Title: Sus scrofa complement component 1 Q subcomponent-binding protein, mitochondrial (XP_020923404.1)

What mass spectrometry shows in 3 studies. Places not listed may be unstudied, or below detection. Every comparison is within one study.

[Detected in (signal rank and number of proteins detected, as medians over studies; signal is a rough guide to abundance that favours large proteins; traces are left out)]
* skeletal muscle (thigh) — no. 420 of 1700 (1 study)
* skeletal muscle (upper arm) — no. 420 of 1600 (1 study)
* heart — no. 380 of 1300 (2 studies, 270 to 500)
* muscle satellite cells — no. 670 of 2700 (1 study)
* skeletal muscle — no. 620 of 1800 (2 studies, 520 to 720)
* biceps femoris muscle — no. 560 of 910 (1 study)
* triceps brachii muscle — no. 640 of 950 (1 study)

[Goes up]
* satellite cells isolated from skeletal muscle of 3-day-old pigs and expanded in culture; differentiated vs proliferating, DMD: 1.6x (n=4)